## Syx18 Syntaxin-18, Drosophila melanogaster

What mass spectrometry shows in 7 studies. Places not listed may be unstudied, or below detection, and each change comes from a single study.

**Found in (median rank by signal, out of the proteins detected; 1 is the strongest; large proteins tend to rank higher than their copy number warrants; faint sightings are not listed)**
- S2R+ cells  rank 2300 of 4200 (1 study)
- prepupa  rank 3300 of 6900 (1 study)
- larva  rank 3200 of 5100 (2 studies, 3000 to 3500)
- testis  rank 3700 of 5700 (1 study)

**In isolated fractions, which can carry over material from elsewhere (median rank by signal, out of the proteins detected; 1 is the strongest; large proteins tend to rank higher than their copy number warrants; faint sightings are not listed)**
- S2 cells, lipid droplets  rank 1200 of 4100 (1 study)

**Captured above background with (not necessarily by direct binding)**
- NeutrAvidin pull-downs of biotinylated proteins from fat body of Drosophila melanogaster larvae 6 h after wing imaginal disc ablation | Golgi Mgat2-TurboID vs lacZ without TurboID | 2.6-fold (n=3)
- NeutrAvidin pull-downs of biotinylated proteins from fat body of Drosophila melanogaster larvae 6 h after wing imaginal disc ablation | cytosolic V5-TurboID vs lacZ without TurboID | 17-fold (n=3)
- NeutrAvidin pull-downs of biotinylated proteins from fat body of Drosophila melanogaster larvae 0 h after wing imaginal disc ablation | cytosolic V5-TurboID vs lacZ without TurboID | 18-fold (n=3)
- streptavidin pull-downs of biotinylated proteins from Drosophila S2 cells | dSTING-MiniTurbo pull-down vs EGFP control | 2.1-fold (n=6)